== Dnajc15 DnaJ homolog subfamily C member 15 in Mus musculus ==

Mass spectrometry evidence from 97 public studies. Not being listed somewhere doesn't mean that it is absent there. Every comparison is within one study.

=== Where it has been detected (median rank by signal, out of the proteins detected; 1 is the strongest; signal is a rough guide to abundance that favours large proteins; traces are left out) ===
• Neuro-2a cells — #2100 of 7200 (2 studies, 1100 to 3000)
• mini-oocytes — #2100 of 6000 (1 study)
• adipose tissue — #2200 of 6500 (1 study)
• skeletal muscle — #2100 of 6100 (2 studies)
• brown adipose tissue — #2200 of 5300 (6 studies, 660 to 3500)
• testis — #2300 of 5200 (3 studies, 2100 to 2800)
• BV-2 cells — #3000 of 7100 (2 studies, 3000 to 3100)
• hepatoma cells — #3400 of 8600 (1 study)
• osteoclasts — #2100 of 3400 (1 study)
• CD8+ T cells — #3100 of 6700 (10 studies, middle half 2100 to 3500)
• neuroblastoma tumor — #3500 of 8200 (2 studies, 2400 to 4500)
• blood progenitor cells — #3600 of 8300 (1 study)
• cortex — #3300 of 6700 (1 study)
• heart — #3200 of 6000 (5 studies, 470 to 3300)
• embryonic stem cells — #3200 of 6100 (7 studies, 1200 to 4200)
• CD4+ T cells — #3600 of 7400 (2 studies, 3000 to 4100)
• cardiomyocytes — #3200 of 5800 (2 studies, 2900 to 3500)
• subcutaneous adipose tissue — #3900 of 8700 (1 study)
• MIN6 cells — #3900 of 8300 (1 study)
• heart left ventricle — #2700 of 4200 (1 study)
• B16-F10 cells — #3700 of 7400 (1 study)
• visceral adipose tissue — #4000 of 8700 (1 study)
• full-grown oocytes — #2800 of 4200 (1 study)
• hematopoietic progenitor cells — #3700 of 6600 (1 study)
• lymph node T cells — #3800 of 7000 (1 study)
• gonadal adipose tissue — #3700 of 6400 (1 study)
• subcutaneous white adipose tissue — #3600 of 6100 (1 study)
• round spermatids — #3900 of 7000 (1 study)
• Th2 cells — #4000 of 7200 (1 study)
• kidney — #4400 of 8600 (2 studies, 2000 to 6700)
• pluripotent stem cells — #4000 of 7000 (1 study)
• T cells — #4200 of 7400 (1 study)
• cytotoxic T cells — #4000 of 6800 (3 studies, 3100 to 4200)
• immortalized bone marrow-derived macrophages — #3500 of 5100 (1 study)
• B16 cells — #3900 of 5600 (1 study)
• hippocampal neurons — #4600 of 8000 (1 study)
• brain — #4600 of 7600 (3 studies, 4500 to 6800)
• liver — #4800 of 7900 (7 studies, 2800 to 7200)
• NIH-3T3 cells — #4500 of 6800 (1 study)
• ML-1 cells — #4900 of 7000 (1 study)
• IMG microglial cells — #5400 of 8100 (1 study)
• Hepa 1-6 cells — #5300 of 7800 (1 study)
• spinal cord stem cell cultures — #5300 of 7700 (1 study)

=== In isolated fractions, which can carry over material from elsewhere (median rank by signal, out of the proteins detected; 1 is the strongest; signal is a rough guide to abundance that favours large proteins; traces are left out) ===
• brown adipose tissue, mitochondria — #870 of 4300 (1 study)
• liver, mitochondria — #590 of 2000 (1 study)
• bone marrow, membranes — #2700 of 8900 (1 study)

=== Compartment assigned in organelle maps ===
• mitochondrion — E14TG2a cells

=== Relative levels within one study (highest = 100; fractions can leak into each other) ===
• BV-2 cells 100, cultured microglia 21
• dorsal root ganglion 100, dorsal spinal cord 16
• fractions of 4T1 cells: motile vesicles 100, blebbisomes 30, 2800 g pellet 6, large extracellular vesicles 1

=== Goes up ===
• mouse oocytes and preimplantation embryos; 8-cell embryo vs 4-cell embryo: 2.1× (n=3)
• primary B cells from mouse lymph nodes; activated vs naive: quantified only in Activated control (n=3)
• CD19+ B cells sorted from lymph nodes of adult C57BL/6 mice; LPS and IL-4 (24 h) vs naive: quantified only in LPS + IL-4 (n=3)
• B cells purified from lymph nodes of adult C57BL/6 mice; anti-CD40 + IL-4 (40 h) vs naive: quantified only in CD40 + IL-4 (n=3)
• B cells purified from lymph nodes of adult C57BL/6 mice; anti-IgM (40 h) vs naive: quantified only in IgM (n=3)
• B cells purified from lymph nodes of adult C57BL/6 mice; anti-IgM + anti-CD40 (40 h) vs naive: quantified only in IgM + CD40 (n=3)
• B cells purified from lymph nodes of adult C57BL/6 mice; anti-IgM + anti-CD40 + IL-4 (40 h) vs naive: quantified only in IgM + CD40 + IL-4 (n=3)
• B cells purified from lymph nodes of adult C57BL/6 mice; anti-IgM + IL-4 (40 h) vs naive: quantified only in IgM + IL-4 (n=3)
• crude mitochondrial fraction from brown adipose tissue of adult mice; cold (6 °C) for 3 days vs thermoneutrality (30 °C): quantified only in cold 3 d (n=3)
• crude mitochondrial fraction from brown adipose tissue of adult mice; cold (6 °C) for 7 days vs thermoneutrality (30 °C): quantified only in cold 7 d (n=3)
• brown adipose tissue of adult mice; germline Ucp1 knockout vs wild type: 1.5× (n=8)
• primary CD4+ T cells from mice transduced with an empty vector; CD3/CD28 activation for 24 h vs non-stimulated, empty vector: 1.6× (n=4)
• primary CD4+ T cells from mice transduced with an empty vector; CD3/CD28 activation for 48 h vs non-stimulated, empty vector: 2.1× (n=4)
• CD8+ T cells from wild-type mice; CD3/CD28 stimulation for 48 h vs not stimulated, Foxk1 knockout: 7.1× (n=4)
• EpCAM+ colonic epithelial cells sorted from distal colon of C57BL/6 mice; wild-type C. rodentium-attached cells (6 dpi) vs uninfected: 1.8× (n=3)
• EpCAM+ colonic epithelial cells sorted from distal colon of C57BL/6 mice; CRM12 C. rodentium-attached cells (6 dpi) vs uninfected: 2.3× (n=3)
• mouse embryonic fibroblasts and early iPSC colonies during reprogramming with Yamanaka factors; day 3 vs day 0 of reprogramming, CYLD-deficient: 1.7× (n=3)
• ultrapure mitochondria isolated from hearts of 11-week-old mice; Ssbp1 knockout vs control: 3.4× (n=5)
• ultrapure mitochondria isolated from hearts of 17-week-old mice; Ssbp1 knockout vs control: 7.1× (n=5)
• Percoll-purified mitochondria from hearts of mice; Tfam knockout vs control: quantified only in Tfam KO (n=2)
• Percoll-purified mitochondria from hearts of mice; Mterf4 knockout vs control: quantified only in Mterf4 KO (n=4)
• Percoll-purified mitochondria from hearts of mice; Lrpprc knockout vs control: quantified only in Lrpprc KO (n=3)
• Percoll-purified mitochondria from hearts of mice; Twnk knockout vs control: quantified only in Twnk KO (n=3)
• Percoll-purified mitochondria from hearts of mice; Lrpprc knockout vs control at 7 weeks of age: 2.4× (n=4)
• intestinal epithelial cells isolated from the colon of mice; wild-type Citrobacter rodentium infection vs uninfected: 2.5× (n=2)
• intestinal epithelial cells isolated from the colon of mice; infection with Citrobacter rodentium lacking Map and EspF vs uninfected: 1.8× (n=2)
• liver of mice; liver-specific Lonp1 knockout vs wild type: 6.3× (n=3)
• oocyte-like cells (mini-oocytes) induced in culture from mouse embryonic stem cells vs fully grown oocytes collected from ovaries of mice; 4F mini-oocytes (day 21) vs in vivo fully grown oocytes: 2.7× (n=3)
• YFP-high sorted Purkinje neurons of mice; Mfn2 knockout vs control, at 8 weeks: 4.6× (n=3)
• sorted male germ cells from mouse testis; early pachytene vs zygotene spermatocytes: 9.6× (n=3)
• subcutaneous white adipose tissue of male C57BL/6J mice; cold (5 °C) vs thermoneutral (30 °C), 3 weeks: 2.3× (n=5)

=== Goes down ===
• mouse Ba/F3 cells expressing FLT3-ITD with the insertion in the tyrosine kinase domain; quizartinib (24 h) vs untreated: 4× (n=4)
• subcellular fractions of mouse Ba/F3 cells expressing FLT3-ITD in the juxtamembrane domain; midostaurin (100 nM, 24 h) vs untreated: 2.7× (n=4)
• EpCAM+ colonic epithelial cells sorted from distal colon of C57BL/6 mice; C. rodentium-attached vs non-attached cells, wild-type infection at 6 dpi: 1.8× (n=3)
• EpCAM+ colonic epithelial cells sorted from distal colon of C57BL/6 mice; C. rodentium-attached vs non-attached cells, CRM12 infection at 6 dpi: 1.4× (n=3)
• in vitro activated cytotoxic T lymphocytes from mouse, maintained in IL-2; cycloheximide vs none, during 4.5 h anti-CD3 restimulation, wild type: 1.7× (n=4)
• in vitro activated cytotoxic T lymphocytes from mouse, maintained in IL-2; cycloheximide vs none, during 4.5 h anti-CD3 restimulation, Usp30 knockout: 2× (n=4)
• mouse embryonic fibroblasts with wild-type eIF2α (S/S); 200 nM halofuginone (5 h) vs untreated, in eIF2α S/S cells: 1.5× (n=2)
• mouse embryonic fibroblasts with non-phosphorylatable eIF2α (S51A, A/A); 200 nM halofuginone (5 h) vs untreated, in eIF2α A/A cells: 1.5× (n=2)
• mouse EPP2 pancreatic cancer cells with doxycycline-induced Cas9; Elp3 knockout vs control, both DMSO: 1.5× (n=5)
• mouse EPP2 pancreatic cancer cells with doxycycline-induced Cas9; Ctu1 knockout vs control, both with 50 nM rapamycin: 2× (n=5)
• mouse EPP2 pancreatic cancer cells with doxycycline-induced Cas9; Elp3 knockout vs control, both with 50 nM rapamycin: 1.9× (n=5)
• mouse EPP2 pancreatic cancer cells with doxycycline-induced Cas9; 50 nM rapamycin (40 h) vs DMSO in Ctu1 knockout cells: 2× (n=5)
• mouse EPP2 pancreatic cancer cells with doxycycline-induced Cas9; 50 nM rapamycin (40 h) vs DMSO in Elp3 knockout cells: 1.6× (n=5)
• mouse RAW264.7 macrophage cells; heat stress vs control: 1.6× (n=3)

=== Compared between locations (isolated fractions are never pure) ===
• extracellular vesicles from mouse 4T1 breast cancer cells; MoVes vs small EVs: quantified only in MoVes (n=3)
• extracellular vesicles from mouse 4T1 breast cancer cells; MoVes vs large EVs: 66× higher (n=3)
• Mus musculus; dorsal spinal cord vs dorsal root ganglia: 6× lower (n=6)